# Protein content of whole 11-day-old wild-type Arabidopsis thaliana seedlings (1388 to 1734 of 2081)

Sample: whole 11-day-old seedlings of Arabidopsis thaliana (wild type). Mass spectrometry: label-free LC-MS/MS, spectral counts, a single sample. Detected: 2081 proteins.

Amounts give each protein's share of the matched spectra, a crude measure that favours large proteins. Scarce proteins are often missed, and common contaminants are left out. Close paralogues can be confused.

1388. CYSD2, Bifunctional L-3-cyanoalanine synthase/cysteine synthase D2  220 ppm
1389. TUBB6, Tubulin beta-6 chain  220 ppm
1390. ZEP, Zeaxanthin epoxidase, chloroplastic  220 ppm
1391. RGGA, RGG repeats nuclear RNA binding protein A  220 ppm
1392. VLN4, Villin-4  220 ppm
1393. ASP3, Aspartate aminotransferase 3, chloroplastic  220 ppm
1394. GAD2, Glutamate decarboxylase 2  220 ppm
1395. At5g35170, Adenylate kinase 5, chloroplastic  220 ppm
1396. FER3, Ferritin-3, chloroplastic  220 ppm
1397. FER4, Ferritin-4, chloroplastic  220 ppm
1398. SEC13A, Protein transport protein SEC13 homolog A  220 ppm
1399. PDX12, Pyridoxal 5'-phosphate synthase-like subunit PDX1.2  220 ppm
1400. AXX17_At4g35870, Uncharacterized protein  220 ppm
1401. At2g45640, Histone deacetylase complex subunit SAP18  220 ppm
1402. At1g04170, protein-synthesizing GTPase  220 ppm
1403. PSA2, Protein PHOTOSYSTEM I ASSEMBLY 2, chloroplastic  220 ppm
1404. CLPT2, ATP-dependent Clp protease ATP-binding subunit CLPT2, chloroplastic  220 ppm
1405. HSK, Homoserine kinase  220 ppm
1406. PAP12, Probable plastid-lipid-associated protein 12, chloroplastic  220 ppm
1407. At4g33640, Costars family protein At4g33640  220 ppm
1408. GPX8, Probable glutathione peroxidase 8  220 ppm
1409. At4g13200, Uncharacterized protein At4g13200, chloroplastic  220 ppm
1410. FAH, Fumarylacetoacetase  220 ppm
1411. RPN9A, 26S proteasome non-ATPase regulatory subunit 13 homolog A  220 ppm
1412. At1g14650, Probable splicing factor 3A subunit 1  220 ppm
1413. At1g62780, Dimethylallyl, adenosine tRNA methylthiotransferase  220 ppm
1414. NAA15, N-terminal acetyltransferase A complex auxiliary subunit NAA15  220 ppm
1415. PER44, Peroxidase 44  220 ppm
1416. At5g16450, Putative 4-hydroxy-4-methyl-2-oxoglutarate aldolase 2  220 ppm
1417. OVA3, Glutamate--tRNA ligase, chloroplastic/mitochondrial  220 ppm
1418. CAD1, Probable cinnamyl alcohol dehydrogenase 1  220 ppm
1419. ABCI6, ABC transporter I family member 6, chloroplastic  220 ppm
1420. NUP50A, Nuclear pore complex protein NUP50A  220 ppm
1421. F15D2.27, Uncharacterized protein F15D2.27  220 ppm
1422. PFK7, ATP-dependent 6-phosphofructokinase 7  220 ppm
1423. ACX4, Acyl-coenzyme A oxidase 4, peroxisomal  220 ppm
1424. At5g53140, Probable protein phosphatase 2C 76  220 ppm
1425. SKS4, At4g22010  220 ppm
1426. PNSB2, Photosynthetic NDH subunit of subcomplex B 2, chloroplastic  220 ppm
1427. XK2, Xylulose kinase 2  220 ppm
1428. SEC31B, Protein transport protein SEC31 homolog B  220 ppm
1429. GRXS12, Monothiol glutaredoxin-S12, chloroplastic  220 ppm
1430. HISN1B, ATP phosphoribosyltransferase 2, chloroplastic  220 ppm
1431. SMT2, 24-methylenesterol C-methyltransferase 2  220 ppm
1432. RSZ22, Serine/arginine-rich splicing factor RSZ22  220 ppm
1433. LGALDH, L-galactose dehydrogenase  220 ppm
1434. PPA2, Soluble inorganic pyrophosphatase 2  220 ppm
1435. U2A', U2 small nuclear ribonucleoprotein A'  220 ppm
1436. At1g62640, Beta-ketoacyl-[acyl-carrier-protein] synthase III, chloroplastic  220 ppm
1437. rps19, Small ribosomal subunit protein uS19c  220 ppm
1438. EULS3, Ricin B-like lectin EULS3  220 ppm
1439. CYP37, Peptidyl-prolyl cis-trans isomerase CYP37, chloroplastic  220 ppm
1440. SYP22, Syntaxin-22  220 ppm
1441. PIP, Proline iminopeptidase  220 ppm
1442. SSL12, Protein STRICTOSIDINE SYNTHASE-LIKE 12  220 ppm
1443. LTI65, Low-temperature-induced 65 kDa protein  220 ppm
1444. PGL3, 6-phosphogluconolactonase 3, chloroplastic  220 ppm
1445. CER2, Protein ECERIFERUM 2  220 ppm
1446. FPS1, Farnesyl pyrophosphate synthase 1, mitochondrial  220 ppm
1447. RPL34A, Large ribosomal subunit protein eL34z  220 ppm
1448. HXK1, Hexokinase-1  220 ppm
1449. GID8, Protein GID8 homolog  220 ppm
1450. RNJ, Ribonuclease J  220 ppm
1451. ALY4, THO complex subunit 4D  220 ppm
1452. PYRE-F, Uridine 5'-monophosphate synthase  220 ppm
1453. SEH, soluble epoxide hydrolase  220 ppm
1454. At5g05010, Coatomer subunit delta  220 ppm
1455. GSTU27, Glutathione S-transferase U27  180 ppm
1456. PRFB1, Peptide chain release factor PrfB1, chloroplastic  180 ppm
1457. SG1, protein SLOW GREEN 1, chloroplastic  180 ppm
1458. GGP1, Gamma-glutamyl peptidase 1  180 ppm
1459. F24G16.250, Nucleic acid-binding, OB-fold-like protein  180 ppm
1460. DJ1B, Protein DJ-1 homolog B  180 ppm
1461. ITPK1, Inositol-tetrakisphosphate 1-kinase 1  180 ppm
1462. F14L17.11, F14L17.11 protein  180 ppm
1463. CRRSP38, Cysteine-rich repeat secretory protein 38  180 ppm
1464. RPL17, Large ribosomal subunit protein bL17c  180 ppm
1465. U2AF35A, Splicing factor U2af small subunit A  180 ppm
1466. F17A17.6, thiohydroximate-O-sulfate sulfate/sulfur-lyase (nitrile-forming)  180 ppm
1467. COR15B, Protein COLD-REGULATED 15B, chloroplastic  180 ppm
1468. PNSL4, Photosynthetic NDH subunit of lumenal location 4, chloroplastic  180 ppm
1469. RAR1, Cysteine and histidine-rich domain-containing protein RAR1  180 ppm
1470. GAL1, Galactokinase  180 ppm
1471. PNSL3, Photosynthetic NDH subunit of lumenal location 3, chloroplastic  180 ppm
1472. At2g37990, Ribosome biogenesis regulatory protein homolog  180 ppm
1473. GSTU26, Glutathione S-transferase U26  180 ppm
1474. T3F20.1, T3F20.1 protein  180 ppm
1475. At2g42690, Phospholipase A1-IIdelta  180 ppm
1476. At2g21390, Coatomer subunit alpha-2  180 ppm
1477. At2g20280, Zinc finger CCCH domain-containing protein 21  180 ppm
1478. GSTU8, Glutathione S-transferase U8  180 ppm
1479. ASE2, Amidophosphoribosyltransferase 2, chloroplastic  180 ppm
1480. ABCI7, Protein ABCI7, chloroplastic  180 ppm
1481. SNX1, Sorting nexin 1  180 ppm
1482. At1g53070, Lectin-like protein At1g53070  180 ppm
1483. At1g52360, Coatomer subunit beta'-2  180 ppm
1484. FREE1, Protein FREE1  180 ppm
1485. UCR1-1, Cytochrome b-c1 complex subunit Rieske-1, mitochondrial  180 ppm
1486. RER4, Protein RETICULATA-RELATED 4, chloroplastic  180 ppm
1487. At2g45060, Alanine-tRNA ligase  180 ppm
1488. At4g27700, Rhodanese-like domain-containing protein 14, chloroplastic  180 ppm
1489. GET3A, ATPase GET3A  180 ppm
1490. At1g11930, Pyridoxal phosphate homeostasis protein  180 ppm
1491. SDH6, Succinate dehydrogenase subunit 6, mitochondrial  180 ppm
1492. OBAP2A, Oil body-associated protein 2A  180 ppm
1493. FLU, Protein FLUORESCENT IN BLUE LIGHT, chloroplastic  180 ppm
1494. AGT2, Alanine--glyoxylate aminotransferase 2 homolog 1, mitochondrial  180 ppm
1495. IQD2, Protein IQ-DOMAIN 2  180 ppm
1496. CATHB2, Cathepsin B-like protease 2  180 ppm
1497. ACP4, Acyl carrier protein 4, chloroplastic  180 ppm
1498. HCF173, Protein HIGH CHLOROPHYLL FLUORESCENCE PHENOTYPE 173, chloroplastic  180 ppm
1499. At4g17830, Acetylornithine deacetylase  180 ppm
1500. PMI1, Protein PLASTID MOVEMENT IMPAIRED 1  180 ppm
1501. GER2, Putative GDP-L-fucose synthase 2  180 ppm
1502. At1g36730, Probable eukaryotic translation initiation factor 5-1  180 ppm
1503. LEC, Lectin-like protein LEC  180 ppm
1504. NIFU4, NifU-like protein 4, mitochondrial  180 ppm
1505. TOM40-1, Mitochondrial import receptor subunit TOM40-1  180 ppm
1506. At5g16730, WEB family protein At5g16730, chloroplastic  180 ppm
1507. BOLA4, Protein BOLA4, chloroplastic/mitochondrial  180 ppm
1508. FKBP17-2, Peptidyl-prolyl cis-trans isomerase FKBP17-2, chloroplastic  180 ppm
1509. CXE5, Probable carboxylesterase 5  180 ppm
1510. HDT1, Histone deacetylase HDT1  180 ppm
1511. MAP1B, Methionine aminopeptidase 1B, chloroplastic  180 ppm
1512. FIP, AT5g02160  180 ppm
1513. BGAL10, Beta-galactosidase 10  180 ppm
1514. FSD3, Superoxide dismutase [Fe] 3, chloroplastic  180 ppm
1515. AGD5, ADP-ribosylation factor GTPase-activating protein AGD5  180 ppm
1516. MPH1, Protein MAINTENANCE OF PSII UNDER HIGH LIGHT 1  180 ppm
1517. FTRA1, Ferredoxin-thioredoxin reductase subunit A1, chloroplastic  180 ppm
1518. At4g20830, Berberine bridge enzyme-like 19  180 ppm
1519. MTV1, Protein MODIFIED TRANSPORT TO THE VACUOLE 1  180 ppm
1520. At4g24930, Thylakoid lumenal 17.9 kDa protein, chloroplastic  180 ppm
1521. PRF2, Profilin-2  180 ppm
1522. CURT1B, Protein CURVATURE THYLAKOID 1B, chloroplastic  180 ppm
1523. GRXC4, Glutaredoxin-C4  180 ppm
1524. PUX4, Plant UBX domain-containing protein 4  180 ppm
1525. RPL37AC, Large ribosomal subunit protein eL43y  180 ppm
1526. MFDX2, Adrenodoxin-like protein 2, mitochondrial  180 ppm
1527. At1g69460, Transmembrane emp24 domain-containing protein p24delta10  180 ppm
1528. HPR2, Glyoxylate/hydroxypyruvate reductase A HPR2  180 ppm
1529. EXL2, Protein EXORDIUM-like 2  180 ppm
1530. At5g05960, AT5G05960 protein  180 ppm
1531. PDCB1, PLASMODESMATA CALLOSE-BINDING PROTEIN 1  180 ppm
1532. SRRP1, AT3g23700/MYM9_3  180 ppm
1533. ATP1, Probable pterin-4-alpha-carbinolamine dehydratase, chloroplastic  180 ppm
1534. QCR9, Cytochrome b-c1 complex subunit 9, mitochondrial  180 ppm
1535. MRSA2, Peptide methionine sulfoxide reductase A2  180 ppm
1536. PPD3, PsbP domain-containing protein 3, chloroplastic  180 ppm
1537. BSD2, Protein BUNDLE SHEATH DEFECTIVE 2, chloroplastic  180 ppm
1538. RTNLB1, Reticulon-like protein B1  180 ppm
1539. RBG2, Glycine-rich RNA-binding protein 2, mitochondrial  180 ppm
1540. At1g68590, Small ribosomal subunit protein cS23z  180 ppm
1541. At4g30010, AT4g30010/F6G3_40  180 ppm
1542. CYTB5-C, Cytochrome B5 isoform C  180 ppm
1543. PIP2-6, Probable aquaporin PIP2-6  180 ppm
1544. OEP161, Outer envelope pore protein 16-1, chloroplastic  180 ppm
1545. GLP1, Germin-like protein subfamily 3 member 1  180 ppm
1546. PDF2.2, Defensin-like protein 2  180 ppm
1547. SPR1, Protein SPIRAL1  180 ppm
1548. FD3, Ferredoxin-3, chloroplastic  180 ppm
1549. PDF2.3, Defensin-like protein 1  180 ppm
1550. SYP132, Syntaxin-132  180 ppm
1551. ndhU, NAD(P)H-quinone oxidoreductase subunit U, chloroplastic  180 ppm
1552. At5g40420, Oleosin 21.2 kDa  180 ppm
1553. LIP5, Protein HOMOLOG OF MAMMALIAN LYST-INTERACTING PROTEIN 5  180 ppm
1554. rpl33, Large ribosomal subunit protein bL33c  180 ppm
1555. VPS32.2, Vacuolar protein sorting-associated protein 32 homolog 2  180 ppm
1556. EIF4B3, Eukaryotic translation initiation factor 4B3  180 ppm
1557. TIM9, Mitochondrial import inner membrane translocase subunit TIM9  180 ppm
1558. TIM8, Mitochondrial import inner membrane translocase subunit TIM8  180 ppm
1559. TMN3, Transmembrane 9 superfamily member 3  180 ppm
1560. GSTT1, Glutathione S-transferase T1  180 ppm
1561. At2g05830, Methylthioribose-1-phosphate isomerase  180 ppm
1562. SE, Serrate RNA effector molecule  180 ppm
1563. FAX3, Protein FATTY ACID EXPORT 3, chloroplastic  180 ppm
1564. At5g13850, Nascent polypeptide-associated complex subunit alpha-like protein 3  180 ppm
1565. At5g11420, BIIDXI-like protein At5g11420  180 ppm
1566. RPL35D, Large ribosomal subunit protein uL29w  180 ppm
1567. RPS25B, Small ribosomal subunit protein eS25y  180 ppm
1568. H2AV, Histone H2A variant 1  180 ppm
1569. PLAT1, PLAT domain-containing protein 1  180 ppm
1570. PIP2-2, Aquaporin PIP2-2  180 ppm
1571. BDX, Protein BIIDXI  180 ppm
1572. At3g22850, Aluminum induced protein with YGL and LRDR motifs  180 ppm
1573. C24_LOCUS11137, UspA domain-containing protein  180 ppm
1574. C24_LOCUS13761, Uncharacterized protein  180 ppm
1575. AN1_LOCUS8751, (thale cress) hypothetical protein  180 ppm
1576. CHI-B, Basic endochitinase B  180 ppm
1577. KIN2, Stress-induced protein KIN2  180 ppm
1578. RNS2, Ribonuclease 2  180 ppm
1579. VAMP722, Vesicle-associated membrane protein 722  180 ppm
1580. OSM34, Osmotin-like protein OSM34  180 ppm
1581. petB, Cytochrome b6  180 ppm
1582. rpl16, Large ribosomal subunit protein uL16c  180 ppm
1583. rpl20, Large ribosomal subunit protein bL20c  180 ppm
1584. RNP1, Heterogeneous nuclear ribonucleoprotein 1  180 ppm
1585. SRP-54C, Signal recognition particle subunit SRP54 3  180 ppm
1586. At3g03920, Putative H/ACA ribonucleoprotein complex subunit 1-like protein 1  180 ppm
1587. AXX17_At3g37940, Nicalin  180 ppm
1588. At4g39150, (thale cress) hypothetical protein  180 ppm
1589. At4g05400, (thale cress) hypothetical protein  180 ppm
1590. At5g17530, phosphoglucomutase (alpha-D-glucose-1,6-bisphosphate-dependent)  180 ppm
1591. At5g27390, Tagatose-6-phosphate ketose/aldose isomerase, putative (Mog1/PsbP/DUF1795-like photosystem II reaction center PsbP family protein)  180 ppm
1592. BGLC3, Glycosyl hydrolase family protein  180 ppm
1593. AXX17_At1g06710, Thioredoxin superfamily protein  180 ppm
1594. AXX17_At1g16980, Coiled-coil domain-containing protein  180 ppm
1595. At1g60000, (thale cress) hypothetical protein  180 ppm
1596. At1g72880, Survival protein SurE-like phosphatase/nucleotidase domain-containing protein  180 ppm
1597. At1g68300, (thale cress) hypothetical protein  180 ppm
1598. AXX17_At1g40500, Peptidase M20 dimerisation domain-containing protein  180 ppm
1599. AXX17_At1g61270, (thale cress) hypothetical protein  180 ppm
1600. AXX17_At2g22040, (thale cress) hypothetical protein  180 ppm
1601. At2g41380, (thale cress) hypothetical protein  180 ppm
1602. At2g42810, Serine/threonine-protein phosphatase 5  180 ppm
1603. At3g13060, YTH domain-containing family protein  180 ppm
1604. At1g73110, Ribulose bisphosphate carboxylase/oxygenase activase, chloroplastic  180 ppm
1605. C24_LOCUS10729, Uncharacterized protein  180 ppm
1606. AT9943_LOCUS6759, (thale cress) hypothetical protein  180 ppm
1607. AT9943_LOCUS18827, protein-serine/threonine phosphatase  180 ppm
1608. AT9943_LOCUS18239, 1,4-alpha-glucan branching enzyme  180 ppm
1609. AT9943_LOCUS16979, (thale cress) hypothetical protein  180 ppm
1610. AT9943_LOCUS14584, (thale cress) hypothetical protein  180 ppm
1611. AT9943_LOCUS8377, (thale cress) hypothetical protein  180 ppm
1612. AT9943_LOCUS8791, (thale cress) hypothetical protein  180 ppm
1613. AT9943_LOCUS4049, Nucleolar protein 56  180 ppm
1614. C24_LOCUS11950, RRM domain-containing protein  180 ppm
1615. AT9943_LOCUS3190, (thale cress) hypothetical protein  180 ppm
1616. AT9943_LOCUS350, ubiquitinyl hydrolase 1  180 ppm
1617. At3g47590, Serine aminopeptidase S33 domain-containing protein  180 ppm
1618. AN1_LOCUS497, Tetratricopeptide repeat (TPR)-like superfamily protein  180 ppm
1619. At5g61510, Probable quinone oxidoreductase  180 ppm
1620. AT9943_LOCUS21279, Small nuclear ribonucleoprotein-associated protein  180 ppm
1621. AXX17_At3g25100, Dienelactone hydrolase domain-containing protein  180 ppm
1622. A0A178UXU6, Uncharacterized protein  180 ppm
1623. AT9943_LOCUS21298, (thale cress) hypothetical protein  180 ppm
1624. AXX17_At5g59620, (thale cress) hypothetical protein  180 ppm
1625. UEV1C, Ubiquitin-conjugating enzyme E2 variant 1C  180 ppm
1626. SOT18, Cytosolic sulfotransferase 18  180 ppm
1627. RPL10AA, Large ribosomal subunit protein uL1z  180 ppm
1628. CYP19-4, Peptidyl-prolyl cis-trans isomerase CYP19-4  180 ppm
1629. TUBB8, Tubulin beta-8 chain  180 ppm
1630. NSP4, Thiohydroximate-O-sulfate sulfur/sulfate-lyase (nitrile-forming) NSP4  180 ppm
1631. HSP70-2, Heat shock 70 kDa protein 2  180 ppm
1632. GSA1, Glutamate-1-semialdehyde 2,1-aminomutase 1, chloroplastic  180 ppm
1633. GRF4, 14-3-3-like protein GF14 phi  180 ppm
1634. GRF8, 14-3-3-like protein G-BOX factor 14 kappa  180 ppm
1635. AT9943_LOCUS23167, 2-oxoglutarate dehydrogenase, mitochondrial  180 ppm
1636. NMT1, Phosphoethanolamine N-methyltransferase 1  180 ppm
1637. RABA2A, Ras-related protein RABA2a  180 ppm
1638. PMDH1, Malate dehydrogenase 1, peroxisomal  180 ppm
1639. PYL1, Abscisic acid receptor PYL1  180 ppm
1640. TSA1, TSK-associating protein 1  180 ppm
1641. PHOS34, Universal stress protein PHOS34  180 ppm
1642. ELF5A-3, Eukaryotic translation initiation factor 5A-3  180 ppm
1643. T26J12.12, Protein groES  180 ppm
1644. HISN1A, ATP phosphoribosyltransferase 1, chloroplastic  180 ppm
1645. PER37, Peroxidase 37  180 ppm
1646. AOC4, Allene oxide cyclase 4, chloroplastic  180 ppm
1647. AKR4C10, Aldo-keto reductase family 4 member C10  180 ppm
1648. CAD4, Cinnamyl alcohol dehydrogenase 4  180 ppm
1649. BGLU26, Beta-glucosidase 26, peroxisomal  180 ppm
1650. MHJ24.11, AT5G64130 protein  180 ppm
1651. MAH20.13, Pyruvate kinase  180 ppm
1652. C24_LOCUS24223, Prostaglandin E synthase 2  180 ppm
1653. SSU2, 3-isopropylmalate dehydratase small subunit 2  180 ppm
1654. RPS24A, Small ribosomal subunit protein eS24z  180 ppm
1655. SSU3, 3-isopropylmalate dehydratase small subunit 3  180 ppm
1656. RABG3F, Ras-related protein RABG3f  180 ppm
1657. GAMMACA1, Gamma carbonic anhydrase 1, mitochondrial  180 ppm
1658. AT9943_LOCUS21057, (thale cress) hypothetical protein  180 ppm
1659. RGP5, Probable UDP-arabinopyranose mutase 5  180 ppm
1660. TIC32, Short-chain dehydrogenase TIC 32, chloroplastic  180 ppm
1661. GASA4, Gibberellin-regulated protein 4  180 ppm
1662. PLC2, Phosphoinositide phospholipase C 2  180 ppm
1663. ZDS1, Zeta-carotene desaturase, chloroplastic/chromoplastic  180 ppm
1664. PP2AA1, Serine/threonine-protein phosphatase 2A 65 kDa regulatory subunit A alpha isoform  180 ppm
1665. PFD6, Prefoldin subunit 6  180 ppm
1666. GC5, Golgin candidate 5  180 ppm
1667. ALDH6B2, Methylmalonate-semialdehyde dehydrogenase [acylating], mitochondrial  180 ppm
1668. PP2A3, Serine/threonine-protein phosphatase PP2A-3 catalytic subunit  180 ppm
1669. ATP4, ATP synthase protein MI25  180 ppm
1670. GLP4, Germin-like protein subfamily 2 member 1  180 ppm
1671. COX2, Cytochrome c oxidase subunit 2  180 ppm
1672. DRMH1, Dormancy-associated protein homolog 1  180 ppm
1673. PIP2-7, Aquaporin PIP2-7  180 ppm
1674. APR1, 5'-adenylylsulfate reductase 1, chloroplastic  180 ppm
1675. rpl23-A, Large ribosomal subunit protein uL23cz/uL23cy  180 ppm
1676. rpl22, Large ribosomal subunit protein uL22c  180 ppm
1677. PAI2, N-(5'-phosphoribosyl)anthranilate isomerase 2, chloroplastic  180 ppm
1678. APK1, Adenylyl-sulfate kinase 1, chloroplastic  180 ppm
1679. At4g39970, Haloacid dehalogenase-like hydrolase domain-containing protein At4g39970  180 ppm
1680. ALY1, THO complex subunit 4A  180 ppm
1681. MES10, Methylesterase 10  180 ppm
1682. NRP2, NAP1-related protein 2  180 ppm
1683. FTRA2, Ferredoxin-thioredoxin reductase subunit A2, chloroplastic  180 ppm
1684. Mge2, GrpE protein homolog 2, mitochondrial  180 ppm
1685. CLPR4, ATP-dependent Clp protease proteolytic subunit-related protein 4, chloroplastic  180 ppm
1686. KCR1, Very-long-chain 3-oxoacyl-CoA reductase 1  180 ppm
1687. NCL, Sodium/calcium exchanger NCL  180 ppm
1688. EBM, Mannosylglycoprotein endo-beta-mannosidase  180 ppm
1689. PYD3, Beta-ureidopropionase  180 ppm
1690. CDC25, Dual specificity phosphatase Cdc25  180 ppm
1691. PAP13, Probable plastid-lipid-associated protein 13, chloroplastic  180 ppm
1692. At1g26850, Probable methyltransferase PMT2  180 ppm
1693. At5g37475, Eukaryotic translation initiation factor 3 subunit J  180 ppm
1694. UBP13, Ubiquitin C-terminal hydrolase 13  180 ppm
1695. HMGS, Hydroxymethylglutaryl-CoA synthase  180 ppm
1696. TFCB, Tubulin-folding cofactor B  180 ppm
1697. At4g27130, Protein translation factor SUI1 homolog 1  180 ppm
1698. PUX8, Plant UBX domain-containing protein 8  180 ppm
1699. OEP163, Outer envelope pore protein 16-3, chloroplastic/mitochondrial  180 ppm
1700. PBB1, Proteasome subunit beta type-7-A  180 ppm
1701. FDC1, Ferredoxin C 1, chloroplastic  180 ppm
1702. PYG7, Tetratricopeptide repeat domain-containing protein PYG7, chloroplastic  180 ppm
1703. At3g27570, Sucrase/ferredoxin-like family protein  180 ppm
1704. TPR10, Ankyrin repeat family protein  180 ppm
1705. ROQH, NAD(P)-binding Rossmann-fold superfamily protein  180 ppm
1706. CLMP1, Protein CLMP1  180 ppm
1707. MXH1.2, Eukaryotic translation initiation factor 4C  180 ppm
1708. LSM4, Sm-like protein LSM4  180 ppm
1709. HER2, GroES-like zinc-binding alcohol dehydrogenase family protein  180 ppm
1710. CRT3, Calreticulin-3  180 ppm
1711. PHB3, Prohibitin-3, mitochondrial  180 ppm
1712. SCPL49, Serine carboxypeptidase-like 49  180 ppm
1713. At2g43620, Endochitinase At2g43620  180 ppm
1714. UROS, Uroporphyrinogen-III synthase, chloroplastic  180 ppm
1715. PPD4, PsbP domain-containing protein 4, chloroplastic  180 ppm
1716. CSD2, Superoxide dismutase [Cu-Zn] 2, chloroplastic  180 ppm
1717. AVP1, Pyrophosphate-energized vacuolar membrane proton pump 1  180 ppm
1718. At2g30620, Histone H1.2  180 ppm
1719. RPS17, Small ribosomal subunit protein uS17c  180 ppm
1720. ADH1, Alcohol dehydrogenase class-P  180 ppm
1721. SKL2, Probable inactive shikimate kinase like 2, chloroplastic  180 ppm
1722. At2g47690/At3g62790, NADH dehydrogenase [ubiquinone] iron-sulfur protein 5-A  180 ppm
1723. RPL36A, Large ribosomal subunit protein eL36z  180 ppm
1724. PNSL1, Photosynthetic NDH subunit of lumenal location 1, chloroplastic  180 ppm
1725. CYP83B1, Cytochrome P450 83B1  180 ppm
1726. KEA2, K(+) efflux antiporter 2, chloroplastic  180 ppm
1727. NDPK2, Nucleoside diphosphate kinase II, chloroplastic  180 ppm
1728. RP1, Pyruvate, phosphate dikinase regulatory protein 1, chloroplastic  180 ppm
1729. At2g33220, NADH dehydrogenase [ubiquinone] 1 alpha subcomplex subunit 13-B  180 ppm
1730. F21M12.12, F21M12.12 protein  180 ppm
1731. VPS26A, Vacuolar protein sorting-associated protein 26A  130 ppm
1732. EMB2731, ER membrane protein complex subunit 8/9 homolog  130 ppm
1733. At5g56260, Putative 4-hydroxy-4-methyl-2-oxoglutarate aldolase 3  130 ppm
1734. At5g47890, NADH dehydrogenase [ubiquinone] 1 alpha subcomplex subunit 2  130 ppm